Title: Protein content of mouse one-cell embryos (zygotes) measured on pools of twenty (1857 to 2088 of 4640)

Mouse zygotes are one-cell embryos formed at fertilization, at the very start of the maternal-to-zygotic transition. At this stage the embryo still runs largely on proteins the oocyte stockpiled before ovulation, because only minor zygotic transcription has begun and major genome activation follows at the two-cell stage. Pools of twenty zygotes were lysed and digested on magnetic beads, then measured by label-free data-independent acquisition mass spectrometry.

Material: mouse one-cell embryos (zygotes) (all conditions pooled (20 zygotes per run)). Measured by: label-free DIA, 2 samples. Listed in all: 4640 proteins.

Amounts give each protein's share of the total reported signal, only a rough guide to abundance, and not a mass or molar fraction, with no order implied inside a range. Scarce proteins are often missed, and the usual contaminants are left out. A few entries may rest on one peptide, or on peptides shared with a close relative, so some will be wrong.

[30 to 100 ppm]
- Abi1 (Abl interactor 1)
- Acaa2 (3-ketoacyl-CoA thiolase, mitochondrial)
- Acat2 (Acetyl-CoA acetyltransferase, cytosolic)
- Acot13 (Acyl-coenzyme A thioesterase 13)
- Acot3 (Acyl-coenzyme A thioesterase 3)
- Acsf2 (Medium-chain acyl-CoA ligase ACSF2, mitochondrial)
- Actr10 (Actin-related protein 10)
- Acyp1 (Acylphosphatase-1)
- Aff4 (AF4/FMR2 family member 4)
- Agfg1 (Arf-GAP domain and FG repeat-containing protein 1)
- Agpat2 (1-acyl-sn-glycerol-3-phosphate acyltransferase beta)
- Agpat3 (1-acyl-sn-glycerol-3-phosphate acyltransferase gamma)
- Agps (Alkyldihydroxyacetonephosphate synthase, peroxisomal)
- Alad (Delta-aminolevulinic acid dehydratase)
- Alg10b (Dol-P-Glc:Glc(2)Man(9)GlcNAc(2)-PP-Dol alpha-1,2-glucosyltransferase)
- Ampd2 (AMP deaminase 2)
- Anapc4 (Anaphase-promoting complex subunit 4)
- Anln (Anillin)
- Ano10 (Anoctamin-10)
- Apoo (MICOS complex subunit Mic26)
- Apool (MICOS complex subunit Mic27)
- Arfgap3 (ADP-ribosylation factor GTPase-activating protein 3)
- Arhgef7 (Rho guanine nucleotide exchange factor 7)
- Arl6ip1 (ADP-ribosylation factor-like protein 6-interacting protein 1)
- Asap1 (Arf-GAP with SH3 domain, ANK repeat and PH domain-containing protein 1)
- Atox1 (Copper transport protein ATOX1)
- Atp5mf (ATP synthase F(0) complex subunit f, mitochondrial)
- Aurkc (Aurora kinase C)
- Babam1 (BRISC and BRCA1-A complex member 1)
- Bclaf1 (Bcl-2-associated transcription factor 1)
- C3 (Complement C3)
- Cad (Multifunctional protein CAD)
- Cdc42bpb (Serine/threonine-protein kinase MRCK beta)
- Cdca8 (Borealin)
- Cdh1 (Cadherin-1)
- Cds2 (Phosphatidate cytidylyltransferase 2)
- Cecr2 (Chromatin remodeling regulator CECR2)
- Cep57l1 (Centrosomal protein CEP57L1)
- Cherp (Calcium homeostasis endoplasmic reticulum protein)
- Chkb (Choline/ethanolamine kinase)
- Chmp1a (Charged multivesicular body protein 1a)
- Cldn4 (Claudin-4)
- Cltb (Clathrin light chain B)
- Cluh (Clustered mitochondria protein homolog)
- Cnot10 (CCR4-NOT transcription complex subunit 10)
- Cnot7 (CCR4-NOT transcription complex subunit 7)
- Cnot8 (CCR4-NOT transcription complex subunit 8)
- Cog3 (Conserved oligomeric Golgi complex subunit 3)
- Cpox (Oxygen-dependent coproporphyrinogen-III oxidase, mitochondrial)
- Cpsf2 (Cleavage and polyadenylation specificity factor subunit 2)
- Crabp2 (Cellular retinoic acid-binding protein 2)
- Cryz (Quinone oxidoreductase)
- Ctbp1 (C-terminal-binding protein 1)
- Dbnl (Drebrin-like protein)
- Dcaf1 (DDB1- and CUL4-associated factor 1)
- Dclre1a (DNA cross-link repair 1A protein)
- Dcps (m7GpppX diphosphatase)
- Dcxr (L-xylulose reductase)
- Ddhd2 (Triacylglycerol hydrolase DDHD2)
- Ddx11 (ATP-dependent DNA helicase DDX11)
- Ddx42 (ATP-dependent RNA helicase DDX42)
- Dennd11 (DENN domain-containing protein 11)
- Denr (Density-regulated protein)
- Dgat1 (Diacylglycerol O-acyltransferase 1)
- Dhx15 (ATP-dependent RNA helicase DHX15)
- Dhx29 (ATP-dependent RNA helicase DHX29)
- Dipk2a (Divergent protein kinase domain 2A)
- Diras2 (GTP-binding protein Di-Ras2)
- Dnpep (Aspartyl aminopeptidase)
- Dpcd (Protein DPCD)
- Drg2 (Developmentally-regulated GTP-binding protein 2)
- Eed (Polycomb protein EED)
- Eef1akmt1 (EEF1A lysine methyltransferase 1)
- Elp1 (Elongator complex protein 1)
- Epb41l5 (Band 4.1-like protein 5)
- Eps8 (Epidermal growth factor receptor kinase substrate 8)
- Erlec1 (Endoplasmic reticulum lectin 1)
- F10 (Coagulation factor X)
- Fastkd5 (FAST kinase domain-containing protein 5, mitochondrial)
- Fcho2 (F-BAR domain only protein 2)
- Fis1 (Mitochondrial fission 1 protein)
- Fmo5 (Flavin-containing monooxygenase 5)
- Fnbp1l (Formin-binding protein 1-like)
- Fnta (Protein farnesyltransferase/geranylgeranyltransferase type-1 subunit alpha)
- Fyco1 (FYVE and coiled-coil domain-containing protein 1)
- Gcc2 (GRIP and coiled-coil domain-containing protein 2)
- Get4 (Golgi to ER traffic protein 4 homolog)
- Gltp (Glycolipid transfer protein)
- Glul (Glutamine synthetase)
- Gnb1 (Guanine nucleotide-binding protein G(I)/G(S)/G(T) subunit beta-1)
- Gnpat (Dihydroxyacetone phosphate acyltransferase)
- Gpx1 (Glutathione peroxidase 1)
- Gss (Glutathione synthetase)
- Gsta2 (Glutathione S-transferase A2)
- Gtf2b (Transcription initiation factor IIB)
- Guk1 (Guanylate kinase)
- H2bc7 (Histone H2B type 1-F/J/L)
- Hadh (Hydroxyacyl-coenzyme A dehydrogenase, mitochondrial)
- Hba (Hemoglobin subunit alpha)
- Hbb-b1 (Hemoglobin subunit beta-1)
- Hdhd2 (Haloacid dehalogenase-like hydrolase domain-containing protein 2)
- Hectd3 (E3 ubiquitin-protein ligase HECTD3)
- Hells (Lymphocyte-specific helicase)
- Hnrnpdl (Heterogeneous nuclear ribonucleoprotein D-like)
- Hnrnpm (Heterogeneous nuclear ribonucleoprotein M)
- Hras (GTPase HRas)
- Hspbp1 (Hsp70-binding protein 1)
- Icmt (Protein-S-isoprenylcysteine O-methyltransferase)
- Ift22 (Intraflagellar transport protein 22 homolog)
- Igf2r (Cation-independent mannose-6-phosphate receptor)
- Ilkap (Integrin-linked kinase-associated serine/threonine phosphatase 2C)
- Itga6 (Integrin alpha-6)
- Itpa (Inosine triphosphate pyrophosphatase)
- Kars1 (Lysine--tRNA ligase)
- Kif14 (Kinesin-like protein KIF14)
- Kif20a (Kinesin-like protein KIF20A)
- Kpna4 (Importin subunit alpha-3)
- Krt19 (Keratin, type I cytoskeletal 19)
- Lamtor2 (Ragulator complex protein LAMTOR2)
- Leo1 (RNA polymerase-associated protein LEO1)
- Lgalsl2 (Galectin-like protein 2)
- Lmnb2 (Lamin-B2)
- Lrrc57 (Leucine-rich repeat-containing protein 57)
- Map2k2 (Dual specificity mitogen-activated protein kinase kinase 2)
- Mars1 (Methionine--tRNA ligase, cytoplasmic)
- Mastl (Serine/threonine-protein kinase greatwall)
- Mid1 (E3 ubiquitin-protein ligase Midline-1)
- Mphosph10 (U3 small nucleolar ribonucleoprotein protein MPP10)
- Msrb3 (Methionine-R-sulfoxide reductase B3, mitochondrial)
- Mtnd1 (NADH-ubiquinone oxidoreductase chain 1)
- Mtss1 (Protein MTSS 1)
- Ndufa6 (NADH dehydrogenase [ubiquinone] 1 alpha subcomplex subunit 6)
- Ndufab1 (Acyl carrier protein, mitochondrial)
- Ndufaf7 (Protein arginine methyltransferase NDUFAF7, mitochondrial)
- Ndufs8 (NADH dehydrogenase [ubiquinone] iron-sulfur protein 8, mitochondrial)
- Nemf (Ribosome quality control complex subunit NEMF)
- Nin (Ninein)
- Nme1 (Nucleoside diphosphate kinase A)
- Nptn (Neuroplastin)
- Odr4 (Protein odr-4 homolog)
- Opa3 (Optic atrophy 3 protein homolog)
- Ostf1 (Osteoclast-stimulating factor 1)
- Otub2 (Ubiquitin thioesterase OTUB2)
- Pafah1b2 (Platelet-activating factor acetylhydrolase IB subunit alpha2)
- Pbdc1 (Protein PBDC1)
- Pdp1 ([Pyruvate dehydrogenase [acetyl-transferring]]-phosphatase 1, mitochondrial)
- Pex11b (Peroxisomal membrane protein 11B)
- Phf13 (PHD finger protein 13)
- Phf14 (PHD finger protein 14)
- Phyhipl (Phytanoyl-CoA hydroxylase-interacting protein-like)
- Pld3 (5'-3' exonuclease PLD3)
- Pmpcb (Mitochondrial-processing peptidase subunit beta)
- Pold1 (DNA polymerase delta catalytic subunit)
- Pole2 (DNA polymerase epsilon subunit 2)
- Ppp1cc (Serine/threonine-protein phosphatase PP1-gamma catalytic subunit)
- Ppp2r2d (Serine/threonine-protein phosphatase 2A 55 kDa regulatory subunit B delta isoform)
- Ppp4c (Serine/threonine-protein phosphatase 4 catalytic subunit)
- Prdm16 (Histone-lysine N-methyltransferase PRDM16)
- Prmt1 (Protein arginine N-methyltransferase 1)
- Prodh (Proline dehydrogenase 1, mitochondrial)
- Prpf40a (Pre-mRNA-processing factor 40 homolog A)
- Prxl2a (Peroxiredoxin-like 2A)
- Ptpn21 (Tyrosine-protein phosphatase non-receptor type 21)
- Ptpn23 (Tyrosine-protein phosphatase non-receptor type 23)
- Pts (6-pyruvoyl tetrahydrobiopterin synthase)
- Rab9b (Ras-related protein Rab-9B)
- Rac3 (Ras-related C3 botulinum toxin substrate 3)
- Raf1 (RAF proto-oncogene serine/threonine-protein kinase)
- Ranbp9 (Ran-binding protein 9)
- Rasa2 (Ras GTPase-activating protein 2)
- Rbm14 (RNA-binding protein 14)
- Rcc1 (Regulator of chromosome condensation)
- Rfk (Riboflavin kinase)
- Rnf34 (E3 ubiquitin-protein ligase RNF34)
- Rpl37a (Large ribosomal subunit protein eL43)
- Rps21 (Small ribosomal subunit protein eS21)
- Sap30 (Histone deacetylase complex subunit SAP30)
- Sar1b (Small COPII coat GTPase SAR1B)
- Satb1 (DNA-binding protein SATB1)
- Sdf2 (Stromal cell-derived factor 2)
- Sdf2l1 (Stromal cell-derived factor 2-like protein 1)
- Sdhb (Succinate dehydrogenase [ubiquinone] iron-sulfur subunit, mitochondrial)
- Sdhc (Succinate dehydrogenase cytochrome b560 subunit, mitochondrial)
- Sec23ip (SEC23-interacting protein)
- Sec63 (Translocation protein SEC63 homolog)
- Septin11 (Septin-11)
- Septin2 (Septin-2)
- Serpina1a (Alpha-1-antitrypsin 1-1)
- Sfr1 (Swi5-dependent recombination DNA repair protein 1 homolog)
- Sh3bp2 (SH3 domain-binding protein 2)
- Sirt2 (NAD-dependent protein deacetylase sirtuin-2)
- Slc26a2 (Sulfate transporter)
- Slc7a11 (Cystine/glutamate transporter)
- Sms (Spermine synthase)
- Smu1 (WD40 repeat-containing protein SMU1)
- Snrpa1 (U2 small nuclear ribonucleoprotein A')
- Snrpd1 (Small nuclear ribonucleoprotein Sm D1)
- Sorbs1 (Sorbin and SH3 domain-containing protein 1)
- Spcs3 (Signal peptidase complex subunit 3)
- Spg7 (Mitochondrial inner membrane m-AAA protease component paraplegin)
- Srpk2 (SRSF protein kinase 2)
- Sytl2 (Synaptotagmin-like protein 2)
- Tamm41 (Phosphatidate cytidylyltransferase, mitochondrial)
- Tanc1 (Protein TANC1)
- Tent4a (Terminal nucleotidyltransferase 4A)
- Thg1l (Probable tRNA(His) guanylyltransferase)
- Tln1 (Talin-1)
- Tm9sf3 (Transmembrane 9 superfamily member 3)
- Tollip (Toll-interacting protein)
- Tomm40 (Mitochondrial import receptor subunit TOM40 homolog)
- Tp53bp1 (TP53-binding protein 1)
- Trappc12 (Trafficking protein particle complex subunit 12)
- Trim32 (E3 ubiquitin-protein ligase TRIM32)
- Ttc39a (Tetratricopeptide repeat protein 39A)
- Ttc5 (Tetratricopeptide repeat protein 5)
- Uap1l1 (UDP-N-acetylhexosamine pyrophosphorylase-like protein 1)
- Ube2j1 (Ubiquitin-conjugating enzyme E2 J1)
- Ubr2 (E3 ubiquitin-protein ligase UBR2)
- Ugdh (UDP-glucose 6-dehydrogenase)
- Umps (Uridine 5'-monophosphate synthase)
- Uqcc1 (Ubiquinol-cytochrome c reductase complex assembly factor 1)
- Vapb (Vesicle-associated membrane protein-associated protein B)
- Vcan (Versican core protein)
- Vcpkmt (Protein N-lysine methyltransferase METTL21D)
- Vipas39 (Spermatogenesis-defective protein 39 homolog)
- Vmp1 (Vacuole membrane protein 1)
- Vps72 (Vacuolar protein sorting-associated protein 72 homolog)
- Vwa8 (von Willebrand factor A domain-containing protein 8)
- Wdhd1 (WD repeat and HMG-box DNA-binding protein 1)
- Xpo5 (Exportin-5)
- Yars1 (Tyrosine--tRNA ligase, cytoplasmic)
- Znf513 (Zinc finger protein 513)